TRIP10 (Thyroid hormone receptor interactor 10), Equus caballus

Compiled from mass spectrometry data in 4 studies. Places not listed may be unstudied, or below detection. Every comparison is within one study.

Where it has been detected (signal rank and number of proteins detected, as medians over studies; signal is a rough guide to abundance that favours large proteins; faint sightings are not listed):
• myofibroblasts; no. 960 of 3200 (1 study)
• superficial digital flexor tendon; no. 1300 of 4600 (1 study)
• common digital extensor tendon; no. 1200 of 3800 (1 study)
• right ventricle; no. 1400 of 4600 (1 study)
• left ventricle; no. 1400 of 4500 (1 study)
• right atrium; no. 1500 of 4800 (1 study)
• deep digital flexor tendon; no. 1500 of 3900 (1 study)
• left atrium; no. 1800 of 3800 (2 studies, 1500 to 2100)